# 1-Carboxyethyltyrosine

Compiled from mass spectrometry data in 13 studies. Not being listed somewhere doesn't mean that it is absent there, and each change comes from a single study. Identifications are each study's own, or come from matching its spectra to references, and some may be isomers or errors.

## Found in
• blood plasma (Homo sapiens)	3 studies
• blood plasma (Mus musculus)	2 studies
• edible part (Fragaria x ananassa)	1 study
• blood serum (Homo sapiens)	1 study
• blood serum (Homo sapiens with Plasmodium falciparum)	1 study
• urine (Homo sapiens)	1 study
• fallopian tube epithelial cells (Homo sapiens)	1 study
• ovarian cancer cells (Homo sapiens)	1 study
• blood plasma (Mus musculus with Plasmodium chabaudi)	1 study
• heart (Mus musculus)	1 study
• blood serum (Mus musculus)	1 study
• colon mucosa (Mus musculus)	1 study
• edible part (Olea europaea)	1 study
• right ventricle (Rattus norvegicus)	1 study

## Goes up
• right ventricular free wall of adult male rats | monocrotaline with vehicle vs control | 1.9× (n=10)

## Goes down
• right ventricular free wall of adult male rats | SC144 vs vehicle, both in monocrotaline rats | 2.2× (n=10)